Title: A0A0K8R9H1 – Putative heat shock cognate 70 isoform 1, Ixodes ricinus

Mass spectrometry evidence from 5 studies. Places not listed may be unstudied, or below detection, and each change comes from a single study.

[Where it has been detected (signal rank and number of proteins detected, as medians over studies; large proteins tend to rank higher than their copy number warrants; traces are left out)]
- midgut  #36 of 800 (3 studies, 23 to 120)
- eggs  #79 of 210 (1 study)
- hemocytes  #110 of 220 (1 study)

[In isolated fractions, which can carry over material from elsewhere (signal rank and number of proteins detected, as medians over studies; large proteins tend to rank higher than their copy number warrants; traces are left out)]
- hemolymph plasma, blood plasma  #90 of 310 (1 study)

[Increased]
- blood feeding vs serum feeding, in midgut of Ixodes ricinus nymphs: 4.2-fold (n=3)

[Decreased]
- 6 days after detachment vs unfed, in midgut of adult female Ixodes ricinus ticks: 2.1-fold (n=3)